**Sus scrofa XP_013842153.1 – sorting nexin-2 isoform X2**

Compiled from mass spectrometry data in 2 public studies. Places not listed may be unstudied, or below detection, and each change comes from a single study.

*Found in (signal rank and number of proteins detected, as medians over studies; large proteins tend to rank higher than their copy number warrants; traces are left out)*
- skeletal muscle	rank 1000 of 2100 (1 study)
- muscle satellite cells	rank 1200 of 2700 (1 study)
- skeletal muscle (thigh)	rank 1200 of 1700 (1 study)